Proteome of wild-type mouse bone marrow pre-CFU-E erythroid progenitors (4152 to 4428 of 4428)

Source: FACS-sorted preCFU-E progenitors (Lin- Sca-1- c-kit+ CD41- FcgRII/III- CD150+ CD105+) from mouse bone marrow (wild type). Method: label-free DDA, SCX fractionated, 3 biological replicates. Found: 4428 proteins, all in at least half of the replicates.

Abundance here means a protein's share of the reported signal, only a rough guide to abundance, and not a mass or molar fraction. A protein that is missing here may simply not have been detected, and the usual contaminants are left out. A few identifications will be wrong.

| rank | gene | accession | protein | share (ppm) | detected in |
| --- | --- | --- | --- | --- | --- |
| 4152 | Klc2 | O88448 | Kinesin light chain 2 | 4.8 | 3/3 |
| 4153 | Rabep1 | O35551 | Rab GTPase-binding effector protein 1 | 4.8 | 3/3 |
| 4154 | Hdac6 | Q9Z2V5 | Protein deacetylase HDAC6 | 4.8 | 2/3 |
| 4155 | Uprt | B1AVZ0 | Uracil phosphoribosyltransferase homolog | 4.8 | 2/3 |
| 4156 | Pars2 | Q8CFI5 | Probable proline--tRNA ligase, mitochondrial | 4.8 | 3/3 |
| 4157 | Rmc1 | Q8VC42 | Regulator of MON1-CCZ1 complex | 4.8 | 2/3 |
| 4158 | Rps6kb1 | Q8BSK8 | Ribosomal protein S6 kinase beta-1 | 4.8 | 2/3 |
| 4159 | Taf1 | Q80UV9 | Transcription initiation factor TFIID subunit 1 | 4.8 | 3/3 |
| 4160 | Pms2 | P54279 | Mismatch repair endonuclease PMS2 | 4.7 | 2/3 |
| 4161 | Ralgapb | Q8BQZ4 | Ral GTPase-activating protein subunit beta | 4.7 | 3/3 |
| 4162 | Mis18a | Q9CZJ6 | Protein Mis18-alpha | 4.7 | 2/3 |
| 4163 | Zfp217 | Q3U0X6 | Zinc finger protein 217 | 4.7 | 3/3 |
| 4164 | Rimoc1 | Q8BR90 | RAB7A-interacting MON1-CCZ1 complex subunit 1 | 4.7 | 2/3 |
| 4165 | Fra10ac1 | Q8BP78 | Protein FRA10AC1 homolog | 4.7 | 2/3 |
| 4166 | Arhgap30 | Q640N3 | Rho GTPase-activating protein 30 | 4.7 | 3/3 |
| 4167 | Gpbp1 | Q6NXH3 | Vasculin | 4.7 | 2/3 |
| 4168 | Sp2 | Q9D2H6 | Transcription factor Sp2 | 4.7 | 2/3 |
| 4169 | Rgs19 | Q9CX84 | Regulator of G-protein signaling 19 | 4.7 | 2/3 |
| 4170 | Ascc1 | Q9D8Z1 | Activating signal cointegrator 1 complex subunit 1 | 4.7 | 3/3 |
| 4171 | Herc1 | E9PZP8 | HECT-type E3 ubiquitin transferase | 4.6 | 3/3 |
| 4172 | Diaph3 | Q9Z207 | Protein diaphanous homolog 3 | 4.6 | 3/3 |
| 4173 | Hax1 | O35387 | HCLS1-associated protein X-1 | 4.6 | 3/3 |
| 4174 | Trip11 | E9Q512 | Thyroid hormone receptor interactor 11 | 4.6 | 2/3 |
| 4175 | Man2b2 | O54782 | Epididymis-specific alpha-mannosidase | 4.6 | 2/3 |
| 4176 | Pop7 | Q9DCH2 | Ribonuclease P protein subunit p20 | 4.6 | 2/3 |
| 4177 | Stk3 | Q9JI10 | Serine/threonine-protein kinase 3 | 4.6 | 2/3 |
| 4178 | Med25 | Q8VCB2 | Mediator of RNA polymerase II transcription subunit 25 | 4.6 | 2/3 |
| 4179 | Nepro | Q8R2U2 | Nucleolus and neural progenitor protein | 4.6 | 3/3 |
| 4180 | Ess2 | O70279 | Splicing factor ESS-2 homolog | 4.6 | 3/3 |
| 4181 | Fam111a | Q9D2L9 | Serine protease FAM111A | 4.6 | 3/3 |
| 4182 | Sik3 | Q6P4S6 | Serine/threonine-protein kinase SIK3 | 4.6 | 3/3 |
| 4183 | Dna2 | Q6ZQJ5 | DNA replication ATP-dependent helicase/nuclease DNA2 | 4.5 | 3/3 |
| 4184 | Ube2g2 | P60605 | Ubiquitin-conjugating enzyme E2 G2 | 4.5 | 2/3 |
| 4185 | Myd88 | P22366 | Myeloid differentiation primary response protein MyD88 | 4.5 | 3/3 |
| 4186 | Setd6 | Q9CWY3 | N-lysine methyltransferase SETD6 | 4.5 | 2/3 |
| 4187 | Rasa1 | E9PYG6 | Ras GTPase-activating protein 1 | 4.5 | 3/3 |
| 4188 | Mrm3 | Q5ND52 | rRNA methyltransferase 3, mitochondrial | 4.5 | 3/3 |
| 4189 | Dcun1d5 | Q9CXV9 | DCN1-like protein 5 | 4.5 | 2/3 |
| 4190 | Carhsp1 | Q9CR86 | Calcium-regulated heat stable protein 1 | 4.5 | 2/3 |
| 4191 | Znf428 | Q8C1M2 | Zinc finger protein 428 | 4.5 | 2/3 |
| 4192 | Larp1b | Q3TQS1 | La ribonucleoprotein 1B | 4.5 | 2/3 |
| 4193 | Casc3 | Q8K3W3 | Protein CASC3 | 4.4 | 2/3 |
| 4194 | Mmtag2 | Q99LX5 | Multiple myeloma tumor-associated protein 2 homolog | 4.4 | 2/3 |
| 4195 | Dnmt3b | O88509 | DNA (cytosine-5)-methyltransferase 3B | 4.4 | 2/3 |
| 4196 | Xaf1 | Q5NBU8 | XIAP-associated factor 1 | 4.4 | 2/3 |
| 4197 | Galm | Q8K157 | Galactose mutarotase | 4.4 | 2/3 |
| 4198 | Taf7 | Q9R1C0 | Transcription initiation factor TFIID subunit 7 | 4.4 | 2/3 |
| 4199 | Zfp871 | Q80XN4 | Zinc finger protein 871 | 4.4 | 3/3 |
| 4200 | Gosr1 | O88630 | Golgi SNAP receptor complex member 1 | 4.4 | 3/3 |
| 4201 | Mon2 | Q80TL7 | Protein MON2 homolog | 4.4 | 3/3 |
| 4202 | Ncoa3 | O09000 | Nuclear receptor coactivator 3 | 4.4 | 3/3 |
| 4203 | Snapin | Q9Z266 | SNARE-associated protein Snapin | 4.4 | 2/3 |
| 4204 | Agl | F8VPN4 | Glycogen debranching enzyme | 4.4 | 2/3 |
| 4205 | Znf219 | Q6IQX8 | Zinc finger protein 219 | 4.3 | 2/3 |
| 4206 | Cdkal1 | Q91WE6 | Threonylcarbamoyladenosine tRNA methylthiotransferase | 4.3 | 2/3 |
| 4207 | Jade3 | Q6IE82 | Protein Jade-3 | 4.3 | 2/3 |
| 4208 | Kdm1b | Q8CIG3 | Lysine-specific histone demethylase 1B | 4.3 | 2/3 |
| 4209 | Cic | Q924A2 | Protein capicua homolog | 4.3 | 2/3 |
| 4210 | Rfesd | Q8K2P6 | Rieske domain-containing protein | 4.3 | 2/3 |
| 4211 | Cuedc2 | Q9CXX9 | CUE domain-containing protein 2 | 4.3 | 2/3 |
| 4212 | Pcid2 | Q8BFV2 | PCI domain-containing protein 2 | 4.3 | 2/3 |
| 4213 | Tefm | Q5SSK3 | Transcription elongation factor, mitochondrial | 4.3 | 2/3 |
| 4214 | Fam168b | Q80XQ8 | Myelin-associated neurite-outgrowth inhibitor | 4.3 | 2/3 |
| 4215 | Eef1akmt2 | Q9D853 | EEF1A lysine methyltransferase 2 | 4.3 | 2/3 |
| 4216 | Mvb12a | Q78HU3 | Multivesicular body subunit 12A | 4.3 | 2/3 |
| 4217 | Tnfaip8 | Q921Z5 | Tumor necrosis factor alpha-induced protein 8 | 4.3 | 2/3 |
| 4218 | Stam2 | O88811 | Signal transducing adapter molecule 2 | 4.3 | 2/3 |
| 4219 | Fam76a | Q922G2 | Protein FAM76A | 4.2 | 2/3 |
| 4220 | Vipas39 | Q8BGQ1 | Spermatogenesis-defective protein 39 homolog | 4.2 | 2/3 |
| 4221 | Ccdc51 | Q3URS9 | Mitochondrial potassium channel | 4.2 | 3/3 |
| 4222 | Chchd1 | Q9CQA6 | Small ribosomal subunit protein mS37 | 4.2 | 2/3 |
| 4223 | Pkn2 | Q8BWW9 | Serine/threonine-protein kinase N2 | 4.2 | 2/3 |
| 4224 | Mzt2 | Q9CQ25 | Mitotic-spindle organizing protein 2 | 4.2 | 3/3 |
| 4225 | Trappc6b | Q9D289 | Trafficking protein particle complex subunit 6B | 4.2 | 3/3 |
| 4226 | Sar1b | Q9CQC9 | Small COPII coat GTPase SAR1B | 4.2 | 2/3 |
| 4227 | Micu1 | Q8VCX5 | Calcium uptake protein 1, mitochondrial | 4.1 | 3/3 |
| 4228 | Thumpd2 | Q9CZB3 | U6 snRNA (guanine-N(2))-methyltransferase THUMPD2 | 4.1 | 2/3 |
| 4229 | Irak4 | Q8R4K2 | Interleukin-1 receptor-associated kinase 4 | 4.1 | 2/3 |
| 4230 | Ncdn | Q9Z0E0 | Neurochondrin | 4.1 | 3/3 |
| 4231 | Rad51 | Q08297 | DNA repair protein RAD51 homolog 1 | 4 | 2/3 |
| 4232 | Ccdc88a | Q5SNZ0 | Girdin | 4 | 2/3 |
| 4233 | Hdac10 | Q6P3E7 | Polyamine deacetylase HDAC10 | 4 | 3/3 |
| 4234 | Pip5k1a | P70182 | Phosphatidylinositol 4-phosphate 5-kinase type-1 alpha | 4 | 3/3 |
| 4235 | Arnt | P53762 | Aryl hydrocarbon receptor nuclear translocator | 4 | 2/3 |
| 4236 | Ccz1 | Q8C1Y8 | Vacuolar fusion protein CCZ1 homolog | 4 | 2/3 |
| 4237 | Ahcyl2 | Q68FL4 | Putative adenosylhomocysteinase 3 | 4 | 2/3 |
| 4238 | Afg3l1 | Q920A7 | Mitochondrial inner membrane m-AAA protease component AFG3L1 | 4 | 3/3 |
| 4239 | Zcrb1 | Q9CZ96 | Zinc finger CCHC-type and RNA-binding motif-containing protein 1 | 4 | 3/3 |
| 4240 | Hip1r | Q9JKY5 | Huntingtin-interacting protein 1-related protein | 3.9 | 2/3 |
| 4241 | Znf131 | Q8K3J5 | Zinc finger protein 131 | 3.9 | 3/3 |
| 4242 | Wwox | Q91WL8 | WW domain-containing oxidoreductase | 3.9 | 3/3 |
| 4243 | Cit | P49025 | Citron Rho-interacting kinase | 3.9 | 2/3 |
| 4244 | Strip1 | Q8C079 | Striatin-interacting protein 1 | 3.9 | 2/3 |
| 4245 | Mphosph8 | Q3TYA6 | M-phase phosphoprotein 8 | 3.9 | 2/3 |
| 4246 | Ckap2l | Q7TS74 | Cytoskeleton-associated protein 2-like | 3.9 | 3/3 |
| 4247 | Mtcl2 | E1U8D0 | Microtubule cross-linking factor 2 | 3.9 | 2/3 |
| 4248 | Wwp2 | Q9DBH0 | NEDD4-like E3 ubiquitin-protein ligase WWP2 | 3.9 | 3/3 |
| 4249 | Wdr81 | Q5ND34 | WD repeat-containing protein 81 | 3.9 | 3/3 |
| 4250 | Jarid2 | Q62315 | Protein Jumonji | 3.8 | 3/3 |
| 4251 | Ccdc117 | Q6PB51 | Coiled-coil domain-containing protein 117 | 3.8 | 3/3 |
| 4252 | Aasdhppt | Q9CQF6 | L-aminoadipate-semialdehyde dehydrogenase-phosphopantetheinyl transferase | 3.8 | 2/3 |
| 4253 | Dcaf11 | Q91VU6 | DDB1- and CUL4-associated factor 11 | 3.8 | 2/3 |
| 4254 | Iigp1 | Q9QZ85 | Interferon-inducible GTPase 1 | 3.8 | 2/3 |
| 4255 | Nsmaf | O35242 | Protein FAN | 3.8 | 3/3 |
| 4256 | Sp140 | Q6NSQ5 | Sp140 nuclear body protein | 3.8 | 2/3 |
| 4257 | Tmsb15b1 | A2AF33 | Thymosin beta | 3.8 | 2/3 |
| 4258 | Rint1 | Q8BZ36 | RAD50-interacting protein 1 | 3.8 | 2/3 |
| 4259 | Plekhj1 | Q9D240 | Pleckstrin homology domain-containing family J member 1 | 3.8 | 2/3 |
| 4260 | Usp34 | Q6ZQ93 | Ubiquitin carboxyl-terminal hydrolase 34 | 3.8 | 2/3 |
| 4261 | Fbxo30 | Q8BJL1 | F-box only protein 30 | 3.7 | 3/3 |
| 4262 | Thada | A8C756 | tRNA (32-2'-O)-methyltransferase regulator THADA | 3.7 | 2/3 |
| 4263 | Pdia5 | Q921X9 | Protein disulfide-isomerase A5 | 3.7 | 2/3 |
| 4264 | Galnt7 | Q80VA0 | N-acetylgalactosaminyltransferase 7 | 3.7 | 2/3 |
| 4265 | Samd14 | Q8K070 | Sterile alpha motif domain-containing protein 14 | 3.7 | 3/3 |
| 4266 | Tor1aip2 | Q9ER81 | Torsin-1A-interacting protein 2, isoform IFRG15 | 3.7 | 2/3 |
| 4267 | Slx4ip | Q9D7Y9 | Protein SLX4IP | 3.7 | 3/3 |
| 4268 | Pomp | Q9CQT5 | Proteasome maturation protein | 3.7 | 2/3 |
| 4269 | Niban1 | Q3UW53 | Protein Niban 1 | 3.7 | 2/3 |
| 4270 | Ccnl2 | Q9JJA7 | Cyclin-L2 | 3.7 | 2/3 |
| 4271 | Spc25 | Q3UA16 | Kinetochore protein Spc25 | 3.7 | 3/3 |
| 4272 | Shq1 | Q7TMX5 | Protein SHQ1 homolog | 3.7 | 2/3 |
| 4273 | Rb1 | P13405 | Retinoblastoma-associated protein | 3.6 | 2/3 |
| 4274 | Gpn3 | Q9D3W4 | GPN-loop GTPase 3 | 3.6 | 2/3 |
| 4275 | Msrb2 | Q78J03 | Methionine-R-sulfoxide reductase B2, mitochondrial | 3.6 | 2/3 |
| 4276 | Raf1 | Q99N57 | RAF proto-oncogene serine/threonine-protein kinase | 3.6 | 2/3 |
| 4277 | Map2k6 | P70236 | Dual specificity mitogen-activated protein kinase kinase 6 | 3.6 | 2/3 |
| 4278 | Zfp644 | E9Q624 | Zinc finger protein 644 | 3.6 | 3/3 |
| 4279 | Gng10 | Q9CXP8 | Guanine nucleotide-binding protein G(I)/G(S)/G(O) subunit gamma-10 | 3.6 | 2/3 |
| 4280 | Wdr44 | Q6NVE8 | WD repeat-containing protein 44 | 3.6 | 2/3 |
| 4281 | Ndufaf4 | Q9D1H6 | NADH dehydrogenase [ubiquinone] 1 alpha subcomplex assembly factor 4 | 3.6 | 2/3 |
| 4282 | Fam91a1 | Q3UVG3 | Protein FAM91A1 | 3.6 | 2/3 |
| 4283 | Acd | Q5EE38 | Adrenocortical dysplasia protein | 3.6 | 3/3 |
| 4284 | Ckb | Q04447 | Creatine kinase B-type | 3.6 | 2/3 |
| 4285 | Trmu | Q9DAT5 | Mitochondrial tRNA-specific 2-thiouridylase 1 | 3.6 | 2/3 |
| 4286 | Ing2 | Q9ESK4 | Inhibitor of growth protein 2 | 3.5 | 3/3 |
| 4287 | Ubr1 | O70481 | E3 ubiquitin-protein ligase UBR1 | 3.5 | 2/3 |
| 4288 | Nbas | E9Q411 | Neuroblastoma amplified sequence | 3.5 | 2/3 |
| 4289 | Fdx1 | P46656 | Adrenodoxin, mitochondrial | 3.5 | 2/3 |
| 4290 | Sharpin | Q91WA6 | Sharpin | 3.5 | 3/3 |
| 4291 | Retreg3 | Q9CQV4 | Reticulophagy regulator 3 | 3.5 | 2/3 |
| 4292 | Erlec1 | Q8VEH8 | Endoplasmic reticulum lectin 1 | 3.5 | 2/3 |
| 4293 | Tbc1d10b | Q8BHL3 | TBC1 domain family member 10B | 3.5 | 2/3 |
| 4294 | Clip2 | Q9Z0H8 | CAP-Gly domain-containing linker protein 2 | 3.5 | 3/3 |
| 4295 | Traf2 | P39429 | TNF receptor-associated factor 2 | 3.5 | 2/3 |
| 4296 | Zdhhc13 | Q9CWU2 | Palmitoyltransferase ZDHHC13 | 3.5 | 2/3 |
| 4297 | Myo1f | P70248 | Unconventional myosin-If | 3.5 | 2/3 |
| 4298 | Poc1a | Q8JZX3 | POC1 centriolar protein homolog A | 3.5 | 3/3 |
| 4299 | Wdfy1 | E9Q4P1 | WD repeat and FYVE domain-containing protein 1 | 3.5 | 2/3 |
| 4300 | Pdxdc1 | Q99K01 | Pyridoxal-dependent decarboxylase domain-containing protein 1 | 3.4 | 2/3 |
| 4301 | Taf6l | Q8R2K4 | TAF6-like RNA polymerase II p300/CBP-associated factor-associated factor 65 kDa subunit 6L | 3.4 | 3/3 |
| 4302 | Eef1akmt1 | Q9CY45 | EEF1A lysine methyltransferase 1 | 3.4 | 3/3 |
| 4303 | Vps52 | Q8C754 | Vacuolar protein sorting-associated protein 52 homolog | 3.4 | 2/3 |
| 4304 | Nt5dc2 | Q91X76 | 5'-nucleotidase domain containing 2 | 3.4 | 3/3 |
| 4305 | Tfb1m | Q8JZM0 | Dimethyladenosine transferase 1, mitochondrial | 3.4 | 2/3 |
| 4306 | Rnf216 | P58283 | E3 ubiquitin-protein ligase RNF216 | 3.4 | 2/3 |
| 4307 | Gbp3 | Q61107 | Guanylate-binding protein 3 | 3.4 | 3/3 |
| 4308 | Idua | P48441 | Alpha-L-iduronidase | 3.4 | 2/3 |
| 4309 | Polr2f | P61219 | DNA-directed RNA polymerases I, II, and III subunit RPABC2 | 3.4 | 2/3 |
| 4310 | Galt | Q03249 | Galactose-1-phosphate uridylyltransferase | 3.4 | 2/3 |
| 4311 | Madd | Q80U28 | MAP kinase-activating death domain protein | 3.4 | 2/3 |
| 4312 | Arf5 | P84084 | ADP-ribosylation factor 5 | 3.4 | 2/3 |
| 4313 | Dlgap5 | E9QQ48 | DLG associated protein 5 | 3.4 | 2/3 |
| 4314 | Myh1 | Q5SX40 | Myosin-1 | 3.4 | 2/3 |
| 4315 | Lpcat3 | Q91V01 | Lysophospholipid acyltransferase 5 | 3.4 | 2/3 |
| 4316 | Rin3 | P59729 | Ras and Rab interactor 3 | 3.3 | 2/3 |
| 4317 | Ccny | Q8BGU5 | Cyclin-Y | 3.3 | 2/3 |
| 4318 | Ubn1 | Q4G0F8 | Ubinuclein-1 | 3.3 | 3/3 |
| 4319 | Crtc3 | Q91X84 | CREB-regulated transcription coactivator 3 | 3.3 | 2/3 |
| 4320 | Ubac1 | Q8VDI7 | Ubiquitin-associated domain-containing protein 1 | 3.3 | 2/3 |
| 4321 | Dhdh | Q9DBB8 | Trans-1,2-dihydrobenzene-1,2-diol dehydrogenase | 3.3 | 2/3 |
| 4322 | Commd7 | Q8BG94 | COMM domain-containing protein 7 | 3.3 | 2/3 |
| 4323 | Clasrp | Q8CFC7 | CLK4-associating serine/arginine rich protein | 3.3 | 2/3 |
| 4324 | Dok2 | O70469 | Docking protein 2 | 3.3 | 2/3 |
| 4325 | Actr6 | Q9D864 | Actin-related protein 6 | 3.2 | 2/3 |
| 4326 | Bclaf3 | A2AG58 | BCLAF1 and THRAP3 family member 3 | 3.2 | 2/3 |
| 4327 | Ppp1r12c | Q3UMT1 | Protein phosphatase 1 regulatory subunit 12C | 3.2 | 2/3 |
| 4328 | Urb2 | E9Q7L1 | URB2 ribosome biogenesis 2 homolog (S. cerevisiae) | 3.2 | 3/3 |
| 4329 | Tsc1 | Q9EP53 | Hamartin | 3.2 | 2/3 |
| 4330 | Ebp | P70245 | 3-beta-hydroxysteroid-Delta(8),Delta(7)-isomerase | 3.2 | 2/3 |
| 4331 | Phc2 | Q9QWH1 | Polyhomeotic-like protein 2 | 3.2 | 2/3 |
| 4332 | Pi4kb | Q8BKC8 | Phosphatidylinositol 4-kinase beta | 3.2 | 3/3 |
| 4333 | Scaf1 | Q5U4C3 | Splicing factor, arginine/serine-rich 19 | 3.2 | 2/3 |
| 4334 | Bcl10 | Q9Z0H7 | B-cell lymphoma/leukemia 10 | 3.2 | 2/3 |
| 4335 | Ntan1 | Q64311 | Protein N-terminal asparagine amidohydrolase | 3.2 | 2/3 |
| 4336 | Bicra | F8VPZ9 | BRD4-interacting chromatin-remodeling complex-associated protein | 3.2 | 2/3 |
| 4337 | Ptpmt1 | Q66GT5 | Phosphatidylglycerophosphatase and protein-tyrosine phosphatase 1 | 3.1 | 3/3 |
| 4338 | Bin1 | O08539 | Myc box-dependent-interacting protein 1 | 3.1 | 2/3 |
| 4339 | Fibp | Q9JI19 | Acidic fibroblast growth factor intracellular-binding protein | 3.1 | 2/3 |
| 4340 | Hmga2 | P52927 | High mobility group protein HMGI-C | 3.1 | 3/3 |
| 4341 | Rmi1 | Q9D4G9 | RecQ-mediated genome instability protein 1 | 3.1 | 2/3 |
| 4342 | Ing4 | Q8C0D7 | Inhibitor of growth protein 4 | 3 | 3/3 |
| 4343 | Nsmce2 | Q91VT1 | E3 SUMO-protein ligase NSE2 | 3 | 2/3 |
| 4344 | Rbm45 | Q8BHN5 | RNA-binding protein 45 | 3 | 3/3 |
| 4345 | Heatr6 | Q6P1G0 | HEAT repeat-containing protein 6 | 2.9 | 2/3 |
| 4346 | Ino80e | D3Z3H0 | INO80 complex subunit E | 2.9 | 2/3 |
| 4347 | Lipt1 | Q8VCM4 | Lipoyl amidotransferase LIPT1, mitochondrial | 2.9 | 2/3 |
| 4348 | Mcm10 | Q0VBD2 | Protein MCM10 homolog | 2.9 | 3/3 |
| 4349 | Gtf3a | Q8VHT7 | Transcription factor IIIA | 2.9 | 3/3 |
| 4350 | Cdk5rap2 | Q8K389 | CDK5 regulatory subunit-associated protein 2 | 2.9 | 2/3 |
| 4351 | Rab4b | Q91ZR1 | Ras-related protein Rab-4B | 2.9 | 2/3 |
| 4352 | Gpatch11 | Q3UFS4 | G patch domain-containing protein 11 | 2.8 | 2/3 |
| 4353 | Cd55/Cd55b | Q61475 | Complement decay-accelerating factor, GPI-anchored | 2.8 | 2/3 |
| 4354 | Gstk1 | Q9DCM2 | Glutathione S-transferase kappa 1 | 2.8 | 2/3 |
| 4355 | Zng1 | Q8VEH6 | Zinc-regulated GTPase metalloprotein activator 1 | 2.8 | 2/3 |
| 4356 | Btd | Q8CIF4 | Biotinidase | 2.8 | 2/3 |
| 4357 | Aplp2 | Q06335 | Amyloid beta precursor like protein 2 | 2.8 | 2/3 |
| 4358 | Srgap2 | Q91Z67 | SLIT-ROBO Rho GTPase-activating protein 2 | 2.8 | 2/3 |
| 4359 | Fut11 | Q8BHC9 | GDP-fucose protein O-fucosyltransferase 4 | 2.8 | 3/3 |
| 4360 | Nek1 | P51954 | Serine/threonine-protein kinase Nek1 | 2.8 | 2/3 |
| 4361 | Yeats2 | Q3TUF7 | YEATS domain-containing protein 2 | 2.8 | 2/3 |
| 4362 | Phf8 | Q80TJ7 | Histone lysine demethylase PHF8 | 2.8 | 2/3 |
| 4363 | Supt7l | Q9CZV5 | STAGA complex 65 subunit gamma | 2.8 | 2/3 |
| 4364 | Washc5 | Q8C2E7 | WASH complex subunit 5 | 2.7 | 2/3 |
| 4365 | Cers2 | Q924Z4 | Ceramide synthase 2 | 2.7 | 2/3 |
| 4366 | Trappc11 | B2RXC1 | Trafficking protein particle complex subunit 11 | 2.7 | 2/3 |
| 4367 | Pdlim7 | Q3TJD7 | PDZ and LIM domain protein 7 | 2.7 | 3/3 |
| 4368 | Pdp2 | Q504M2 | [Pyruvate dehydrogenase [acetyl-transferring]]-phosphatase 2, mitochondrial | 2.7 | 2/3 |
| 4369 | Tsc2 | Q61037 | Tuberin | 2.7 | 2/3 |
| 4370 | Epc1 | Q8C9X6 | Enhancer of polycomb homolog 1 | 2.6 | 2/3 |
| 4371 | Zcchc9 | Q8R1J3 | Zinc finger CCHC domain-containing protein 9 | 2.6 | 3/3 |
| 4372 | Uevld | Q3U1V6 | Ubiquitin-conjugating enzyme E2 variant 3 | 2.6 | 2/3 |
| 4373 | Heatr5a | Q5PRF0 | HEAT repeat-containing protein 5A | 2.6 | 2/3 |
| 4374 | Thtpa | Q8JZL3 | Thiamine-triphosphatase | 2.6 | 2/3 |
| 4375 | Khnyn | Q80U38 | Protein KHNYN | 2.6 | 3/3 |
| 4376 | Dicer1 | Q8R418 | Endoribonuclease Dicer | 2.5 | 2/3 |
| 4377 | Tspan14 | Q8QZY6 | Tetraspanin-14 | 2.5 | 2/3 |
| 4378 | Hmgn1 | P18608 | Non-histone chromosomal protein HMG-14 | 2.5 | 2/3 |
| 4379 | Rad54l2 | Q99NG0 | Helicase ARIP4 | 2.5 | 2/3 |
| 4380 | Stx6 | Q9JKK1 | Syntaxin-6 | 2.5 | 2/3 |
| 4381 | Sec24a | Q3U2P1 | Protein transport protein Sec24A | 2.4 | 2/3 |
| 4382 | Racgap1 | Q9WVM1 | Rac GTPase-activating protein 1 | 2.4 | 2/3 |
| 4383 | Actr8 | Q8R2S9 | Actin-related protein 8 | 2.4 | 2/3 |
| 4384 | Sil1 | Q9EPK6 | Nucleotide exchange factor SIL1 | 2.4 | 2/3 |
| 4385 | Tdrkh | Q80VL1 | Tudor and KH domain-containing protein | 2.4 | 2/3 |
| 4386 | Ncoa1 | P70365 | Nuclear receptor coactivator 1 | 2.4 | 2/3 |
| 4387 | Matk | P41242 | Megakaryocyte-associated tyrosine-protein kinase | 2.4 | 2/3 |
| 4388 | Cenpn | Q9CZW2 | Centromere protein N | 2.4 | 3/3 |
| 4389 | Ifi30 | Q9ESY9 | Gamma-interferon-inducible lysosomal thiol reductase | 2.3 | 2/3 |
| 4390 | Mospd3 | Q8BGG6 | Motile sperm domain-containing protein 3 | 2.3 | 2/3 |
| 4391 | Dalrd3 | Q6PJN8 | DALR anticodon-binding domain-containing protein 3 | 2.3 | 2/3 |
| 4392 | Prtn3 | Q61096 | Myeloblastin | 2.3 | 2/3 |
| 4393 | Ccdc86 | Q9JJ89 | Coiled-coil domain-containing protein 86 | 2.3 | 2/3 |
| 4394 | Fcsk | Q7TMC8 | L-fucose kinase | 2.3 | 2/3 |
| 4395 | Sipa1l3 | G3X9J0 | Signal-induced proliferation-associated 1-like protein 3 | 2.2 | 2/3 |
| 4396 | Znf655 | Q9CZP3 | Zinc finger protein 655 | 2.2 | 2/3 |
| 4397 | Rfk | Q8CFV9 | Riboflavin kinase | 2.2 | 2/3 |
| 4398 | Dnajc1 | Q61712 | DnaJ homolog subfamily C member 1 | 2.1 | 2/3 |
| 4399 | Kdm5c | P41230 | Lysine-specific demethylase 5C | 2.1 | 2/3 |
| 4400 | Abca3 | Q8R420 | Phospholipid-transporting ATPase ABCA3 | 2 | 2/3 |
| 4401 | Ppcs | Q8VDG5 | Phosphopantothenate--cysteine ligase | 2 | 2/3 |
| 4402 | Crcp | O35427 | DNA-directed RNA polymerase III subunit RPC9 | 2 | 2/3 |
| 4403 | Acot11 | Q8VHQ9 | Acyl-coenzyme A thioesterase 11 | 1.8 | 2/3 |
| 4404 | Nefh | P19246 | Neurofilament heavy polypeptide | 1.8 | 2/3 |
| 4405 | Pkig | O70139 | cAMP-dependent protein kinase inhibitor gamma | 1.8 | 2/3 |
| 4406 | Msl3 | Q9WVG9 | MSL complex subunit 3 | 1.8 | 3/3 |
| 4407 | Psme4 | Q5SSW2 | Proteasome activator complex subunit 4 | 1.8 | 2/3 |
| 4408 | Vamp7 | P70280 | Vesicle-associated membrane protein 7 | 1.7 | 2/3 |
| 4409 | Dhx57 | Q6P5D3 | Putative ATP-dependent RNA helicase DHX57 | 1.7 | 2/3 |
| 4410 | Haus3 | Q8QZX2 | HAUS augmin-like complex subunit 3 | 1.7 | 2/3 |
| 4411 | Dipk1a | Q9D6I7 | Divergent protein kinase domain 1A | 1.7 | 2/3 |
| 4412 | Prg4 | Q9JM99 | Proteoglycan 4 | 1.7 | 2/3 |
| 4413 | Lrrc41 | Q8K1C9 | Leucine-rich repeat-containing protein 41 | 1.6 | 2/3 |
| 4414 | Mnd1 | Q8K396 | Meiotic nuclear division protein 1 homolog | 1.6 | 2/3 |
| 4415 | Irak3 | Q8K4B2 | Interleukin-1 receptor-associated kinase 3 | 1.6 | 2/3 |
| 4416 | Sirt6 | P59941 | NAD-dependent protein deacylase sirtuin-6 | 1.5 | 2/3 |
| 4417 | Prepl | Q8C167 | Prolyl endopeptidase-like | 1.5 | 2/3 |
| 4418 | Impact | O55091 | Protein IMPACT | 1.5 | 3/3 |
| 4419 | Abl1 | P00520 | Tyrosine-protein kinase ABL1 | 1.5 | 2/3 |
| 4420 | Gpc4 | P51655 | Glypican-4 | 1.4 | 2/3 |
| 4421 | Kansl2 | Q8BQR4 | KAT8 regulatory NSL complex subunit 2 | 1.4 | 2/3 |
| 4422 | Tmf1 | B9EKI3 | TATA element modulatory factor | 1.4 | 3/3 |
| 4423 | Esco2 | Q8CIB9 | N-acetyltransferase ESCO2 | 1.4 | 2/3 |
| 4424 | Topors | Q80Z37 | E3 ubiquitin-protein ligase Topors | 1.4 | 2/3 |
| 4425 | Htt | P42859 | Huntingtin | 1.3 | 2/3 |
| 4426 | Zfp91 | Q62511 | E3 ubiquitin-protein ligase ZFP91 | 1.2 | 2/3 |
| 4427 | Sap30l | Q5SQF8 | Histone deacetylase complex subunit SAP30L | 1.1 | 2/3 |
| 4428 | Ydjc | Q14BV6 | Carbohydrate deacetylase | 0.72 | 2/3 |